## OPG105 – DNA-directed RNA polymerase 147 kDa polypeptide, Vaccinia virus

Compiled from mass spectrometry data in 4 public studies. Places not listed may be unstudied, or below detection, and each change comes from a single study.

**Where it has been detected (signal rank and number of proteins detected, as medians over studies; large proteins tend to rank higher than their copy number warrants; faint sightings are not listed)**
THP-1 macrophages (Homo sapiens with Vaccinia virus)	rank 27 of 7200 (1 study)
HFFF-TERT fibroblasts (Homo sapiens with Vaccinia virus)	rank 100 of 6500 (2 studies, 94 to 110)

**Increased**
human HFFF-TERT fibroblasts; vaccinia virus 4 h vs 18 h mock: 3.2x (n=3)
human HFFF-TERT fibroblasts; vaccinia virus 6 h vs 18 h mock: 7.7x (n=3)
human HFFF-TERT fibroblasts; vaccinia virus 8 h vs 18 h mock: 11x (n=3)
human HFFF-TERT fibroblasts; vaccinia virus 12 h vs 18 h mock: 17x (n=3); this study has 2 more such comparisons
human HFFF-TERT fibroblasts, cell-surface glycoprotein enrichment; vaccinia virus infection (18 h) vs mock: 7.2x (n=2)
human HFFF-TERT telomerase-immortalised foreskin fibroblasts; MVA infection (2 h) vs mock-infected: 6x (n=2)
human HFFF-TERT telomerase-immortalised foreskin fibroblasts; MVA infection (4 h) vs mock-infected: 8.7x (n=2)
human HFFF-TERT telomerase-immortalised foreskin fibroblasts; MVA infection (8 h) vs mock-infected: 10x (n=2)
human HFFF-TERT telomerase-immortalised foreskin fibroblasts; MVA infection (12 h) vs mock-infected: 12x (n=2); this study has 2 more such comparisons
human PANC-1 pancreatic carcinoma cells; vvDD-IL15 vaccinia virus infection vs mock: 7.7x (n=4)
human PANC-1 pancreatic carcinoma cells; vvDD-IL2 vaccinia virus infection vs mock: 5.5x (n=4)
PMA-differentiated human THP-1 macrophages; MVA infection (4 h) vs mock-infected (4 h): 60x (n=2)
PMA-differentiated human THP-1 macrophages; MVA infection (12 h) vs mock-infected (12 h): 120x (n=2)
PMA-differentiated human THP-1 macrophages; MVA infection with cytosine arabinoside (12 h) vs mock-infected (12 h): 100x (n=2)
PMA-differentiated human THP-1 macrophages; heat-inactivated MVA (12 h) vs mock-infected (12 h): 4.1x (n=2)

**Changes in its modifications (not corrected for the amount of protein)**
S1274 phosphorylation (P07392): human PANC-1 pancreatic carcinoma cells; vvDD-IL2 vaccinia virus infection vs mock: 6x higher (n=4)
S1275 phosphorylation (P07392): human PANC-1 pancreatic carcinoma cells; vvDD-IL2 vaccinia virus infection vs mock: 7.3x higher (n=4)
S244 phosphorylation (P04195): human PANC-1 pancreatic carcinoma cells; vvDD-IL2 vaccinia virus infection vs mock: 1.5x higher (n=4)
S6 phosphorylation (P04195): human PANC-1 pancreatic carcinoma cells; vvDD-IL2 vaccinia virus infection vs mock: 3.6x higher (n=4)
T1284 phosphorylation (P07392): human PANC-1 pancreatic carcinoma cells; vvDD-IL2 vaccinia virus infection vs mock: 5.3x higher (n=4)